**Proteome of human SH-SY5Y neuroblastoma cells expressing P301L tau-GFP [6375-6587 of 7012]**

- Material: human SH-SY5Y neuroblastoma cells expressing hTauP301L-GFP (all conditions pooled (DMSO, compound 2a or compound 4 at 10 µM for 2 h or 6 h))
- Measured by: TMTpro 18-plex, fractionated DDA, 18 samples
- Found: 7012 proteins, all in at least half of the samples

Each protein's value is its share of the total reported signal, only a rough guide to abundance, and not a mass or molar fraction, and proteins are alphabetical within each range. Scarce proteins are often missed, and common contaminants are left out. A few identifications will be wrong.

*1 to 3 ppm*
- Acyl-CoA dehydrogenase family member 10 (ACAD10)
- Actin, cytoplasmic 2 (ACTG1)
- Actin maturation protease (ACTMAP)
- Manganese-dependent ADP-ribose/CDP-alcohol diphosphatase (ADPRM)
- Angiogenic factor with G patch and FHA domains 1 (AGGF1)
- AFG2-interacting ribosome maturation factor (AIRIM)
- A-kinase anchor protein 11 (AKAP11)
- Alpha-1,3/1,6-mannosyltransferase ALG2 (ALG2)
- N-acetylglucosamine-6-phosphate deacetylase (AMDHD2)
- Ankyrin repeat domain-containing protein 13A (ANKRD13A)
- Ankyrin repeat domain-containing protein 39 (ANKRD39)
- Ankyrin repeat and SAM domain-containing protein 3 (ANKS3)
- AP-4 complex subunit beta-1 (AP4B1)
- AP-4 complex subunit mu-1 (AP4M1)
- Adenomatous polyposis coli protein 2 (APC2)
- Rho GTPase-activating protein 11A (ARHGAP11A)
- Rho GTPase-activating protein 19 (ARHGAP19)
- Rho GTPase-activating protein 32 (ARHGAP32)
- BCAS3 microtubule associated cell migration factor (BCAS3)
- BCL11 transcription factor A (BCL11A)
- Breast cancer type 1 susceptibility protein (BRCA1)
- Bromodomain and PHD finger-containing protein 3 (BRPF3)
- UPF0547 protein C16orf87 (C16orf87)
- UPF0688 protein C1orf174 (C1orf174)
- C2 domain-containing protein 3 (C2CD3)
- Calcium channel flower homolog (CACFD1)
- Voltage-dependent calcium channel gamma-4 subunit (CACNG4)
- E3 SUMO-protein ligase CBX4 (CBX4)
- Coiled-coil domain-containing protein 106 (CCDC106)
- Centromere protein U (CENPU)
- Centromere protein X (CENPX)
- Centrosomal protein of 164 kDa (CEP164)
- Ceramide kinase (CERK)
- Cilia- and flagella-associated protein 36 (CFAP36)
- Cell growth regulator with EF hand domain protein 1 (CGREF1)
- Neuronal acetylcholine receptor subunit beta-4 (CHRNB4)
- CAP-Gly domain-containing linker protein 3 (CLIP3)
- Clavesin-1 (CLVS1)
- Collagen alpha-1(VI) chain (COL6A1)
- Cytochrome c oxidase assembly protein COX18, mitochondrial (COX18)
- Peroxisomal carnitine O-octanoyltransferase (CROT)
- Cytohesin-3 (CYTH3/CYTH2)
- Death-associated protein 1 (DAP)
- Dysbindin domain-containing protein 1 (DBNDD1)
- Protein DGCR6L (DGCR6L/DGCR6)
- Diacylglycerol kinase epsilon (DGKE)
- Diacylglycerol kinase eta (DGKH)
- Probable ATP-dependent RNA helicase DHX35 (DHX35)
- Disks large homolog 3 (DLG3)
- Delta-like protein 3 (DLL3)
- Deoxynucleotidyltransferase terminal-interacting protein 1 (DNTTIP1)
- ETS domain-containing protein Elk-1 (ELK1)
- Echinoderm microtubule-associated protein-like 2 (EML2)
- Endoplasmic reticulum aminopeptidase 1 (ERAP1)
- Steroid hormone receptor ERR1 (ESRRA)
- Ecotropic viral integration site 5 protein homolog (EVI5)
- FAST kinase domain-containing protein 3, mitochondrial (FASTKD3)
- Probable fibrosin-1 (FBRS)
- Protein fem-1 homolog A (FEM1A)
- Protein fem-1 homolog B (FEM1B)
- Tyrosine-protein kinase Fer (FER)
- Leucine-rich repeat transmembrane protein FLRT3 (FLRT3/FLRT1)
- Folliculin-interacting protein 2 (FNIP2)
- FYVE and coiled-coil domain-containing protein 1 (FYCO1)
- Galactocerebrosidase (GALC)
- Transcription factor GATA-4 (GATA4)
- Gamma-glutamylaminecyclotransferase (GGACT)
- Glucose-induced degradation protein 4 homolog (GID4)
- Guanine nucleotide-binding protein subunit alpha-12 (GNA12)
- Guanine nucleotide-binding protein subunit beta-5 (GNB5)
- RAB6-interacting golgin (GORAB)
- Glycerol-3-phosphate acyltransferase 1, mitochondrial (GPAM)
- 3'-5' exoribonuclease HELZ2 (HELZ2)
- Homocysteine-responsive endoplasmic reticulum-resident ubiquitin-like domain member 2 protein (HERPUD2)
- Homeobox protein Hox-D9 (HOXD9)
- Heat shock 70 kDa protein 1-like (HSPA1L)
- Intraflagellar transport protein 43 homolog (IFT43)
- Inhibitor of nuclear factor kappa-B kinase subunit beta (IKBKB)
- Interleukin-17 receptor D (IL17RD)
- Insulin receptor (INSR)
- Integrator complex subunit 15 (INTS15)
- KN motif and ankyrin repeat domain-containing protein 2 (KANK2)
- Cysteine-rich protein 2-binding protein (KAT14)
- Histone acetyltransferase KAT6A (KAT6A)
- Voltage-gated delayed rectifier potassium channel KCNH1 (KCNH1)
- BTB/POZ domain-containing protein KCTD20 (KCTD20)
- BTB/POZ domain-containing protein KCTD9 (KCTD9)
- Lysine-specific demethylase 6A (KDM6A)
- Lysine-specific demethylase 6B (KDM6B)
- Kinesin-like protein KIF13A (KIF13A)
- La-related protein 6 (LARP6)
- Serine/threonine-protein kinase LMTK2 (LMTK2)
- MAD2L1-binding protein (MAD2L1BP)
- Melanoma-associated antigen 12 (MAGEA12)
- Beta-mannosidase (MANBA)
- Mitogen-activated protein kinase kinase kinase 12 (MAP3K12)
- Mitogen-activated protein kinase kinase kinase 5 (MAP3K5)
- MAPK regulated corepressor interacting protein 2 (MCRIP2)
- Histidine protein methyltransferase 1 homolog (METTL18)
- tRNA N(3)-cytidine methyltransferase METTL2A (METTL2A)
- M-phase phosphoprotein 9 (MPHOSPH9)
- Mitochondrial fission regulator 1 (MTFR1)
- Mitochondrial transcription rescue factor 1 (MTRES1)
- Maturin (MTURN)
- N-acyl-phosphatidylethanolamine-hydrolyzing phospholipase D (NAPEPLD)
- Neurobeachin-like protein 2 (NBEAL2)
- Serine/threonine-protein kinase Nek4 (NEK4)
- Nuclear factor of activated T-cells, cytoplasmic 3 (NFATC3)
- Nuclear transcription factor Y subunit alpha (NFYA)
- Glycylpeptide N-tetradecanoyltransferase 2 (NMT2)
- Nucleolar protein 4-like (NOL4L)
- RNA-binding protein Nova-1 (NOVA1)
- Polyadenylate-binding protein-interacting protein 2B (PAIP2B)
- Serine/threonine-protein kinase PAK 3 (PAK3)
- Partitioning defective 6 homolog beta (PARD6B)
- Polycomb group RING finger protein 1 (PCGF1)
- Inactive tyrosine-protein kinase PEAK1 (PEAK1)
- PiggyBac transposable element-derived protein 5 (PGBD5)
- PHD finger protein 20-like protein 1 (PHF20L1)
- Phosphorylase b kinase regulatory subunit alpha, liver isoform (PHKA2)
- cAMP-dependent protein kinase inhibitor alpha (PKIA)
- Podocalyxin-like protein 2 (PODXL2)
- Protection of telomeres protein 1 (POT1)
- Peroxisome proliferator-activated receptor delta (PPARD/PPARG)
- 5'-AMP-activated protein kinase subunit beta-1 (PRKAB1)
- cAMP-dependent protein kinase catalytic subunit gamma (PRKACG)
- Serine/threonine-protein kinase D3 (PRKD3)
- Paxillin (PXN)
- 2-phosphoxylose phosphatase 1 (PXYLP1)
- R3H domain-containing protein 4 (R3HDM4)
- Ran guanine nucleotide release factor (RANGRF)
- RB-associated KRAB zinc finger protein (RBAK)
- Proto-oncogene tyrosine-protein kinase receptor Ret (RET)
- Refilin-B (RFLNB)
- DNA-binding protein RFXANK (RFXANK)
- Regulatory factor X-associated protein (RFXAP)
- Ral guanine nucleotide dissociation stimulator-like 2 (RGL2)
- Receptor-interacting serine/threonine-protein kinase 2 (RIPK2)
- RecQ-mediated genome instability protein 1 (RMI1)
- Putative RNA polymerase II subunit B1 CTD phosphatase RPAP2 (RPAP2)
- Ribosomal protein S6 kinase beta-2 (RPS6KB2)
- Stearoyl-CoA desaturase 5 (SCD5)
- Protein sidekick-1 (SDK1)
- Shugoshin 2 (SGO2)
- Peroxisomal membrane protein PMP34 (SLC25A17)
- Mitochondrial S-adenosylmethionine carrier protein (SLC25A26)
- Zinc transporter 6 (SLC30A6)
- Solute carrier family 38 member 10 (SLC38A10)
- Sodium-dependent neutral amino acid transporter B(0)AT2 (SLC6A15)
- Sodium/calcium exchanger 2 (SLC8A2)
- Small integral membrane protein 19 (SMIM19)
- E3 ubiquitin-protein ligase SMURF2 (SMURF2)
- Protein-lysine N-methyltransferase SMYD4 (SMYD4)
- Sorting nexin-16 (SNX16)
- Sortilin-related receptor (SORL1)
- Spermatogenesis-associated protein 2 (SPATA2)
- Spindle and centriole-associated protein 1 (SPICE1)
- SLIT-ROBO Rho GTPase-activating protein 1 (SRGAP1)
- Syntaxin-3 (STX3)
- Transcription initiation factor TFIID subunit 2 (TAF2)
- Transcription initiation factor TFIID subunit 8 (TAF8)
- Telomeric repeat-binding factor 1 (TERF1)
- Transcription factor E3 (TFE3)
- Threonine synthase-like 1 (THNSL1)
- Thymidine kinase 2, mitochondrial (TK2)
- Transmembrane protein 59 (TMEM59)
- Mechanosensitive cation channel TMEM63B (TMEM63B)
- TNFAIP3-interacting protein 1 (TNIP1)
- Torsin-2A (TOR2A)
- TNF receptor-associated factor 5 (TRAF5)
- E3 ubiquitin-protein ligase TRIM13 (TRIM13)
- E3 ubiquitin-protein ligase TRIM36 (TRIM36)
- E3 ubiquitin-protein ligase TRIM4 (TRIM4)
- Trophinin (TRO)
- E3 ubiquitin-protein ligase TTC3 (TTC3)
- Tumor suppressor candidate gene 1 protein (TUSC1)
- Ubiquitin carboxyl-terminal hydrolase 25 (USP25)
- Ubiquitin carboxyl-terminal hydrolase 54 (USP54)
- WD repeat-containing protein 5B (WDR5B)
- WASP homolog-associated protein with actin, membranes and microtubules (WHAMM)
- Protein YIF1B (YIF1B)
- Probable splicing factor YJU2B (YJU2B)
- Zinc finger and BTB domain-containing protein 34 (ZBTB34)
- Zinc finger and BTB domain-containing protein 38 (ZBTB38)
- Zinc finger and BTB domain-containing protein 40 (ZBTB40)
- AN1-type zinc finger protein 2B (ZFAND2B)
- AN1-type zinc finger protein 5 (ZFAND5)
- Zinc finger protein 142 (ZNF142)
- Zinc finger protein 286A (ZNF286A)
- Zinc finger protein 362 (ZNF362)
- Zinc finger protein 397 (ZNF397)
- Zinc finger protein 407 (ZNF407)

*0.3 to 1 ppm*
- Retinaldehyde dehydrogenase 3 (ALDH1A3)
- Angiomotin-like protein 1 (AMOTL1)
- BAR/IMD domain-containing adapter protein 2-like 1 (BAIAP2L1)
- Dual specificity protein kinase CLK1 (CLK1)
- DnaJ homolog subfamily C member 1 (DNAJC1)
- Dedicator of cytokinesis protein 5 (DOCK5)
- FUN14 domain-containing protein 1 (FUNDC1)
- Metabotropic glutamate receptor 8 (GRM8)
- INO80 complex subunit C (INO80C)
- Integrin beta-1-binding protein 1 (ITGB1BP1)
- PHD finger protein 21B (PHF21B)
- Pleckstrin homology-like domain family B member 3 (PHLDB3)
- R3H domain-containing protein 2 (R3HDM2)
- SH2B adapter protein 2 (SH2B2)
- Protein SLX4IP (SLX4IP)
- SPARC (SPARC)
- Supervillin (SVIL)
- TGF-beta-activated kinase 1 and MAP3K7-binding protein 3 (TAB3)
- Methylcytosine dioxygenase TET2 (TET2)
- Treslin (TICRR)
- Zinc finger protein with KRAB and SCAN domains 4 (ZKSCAN4)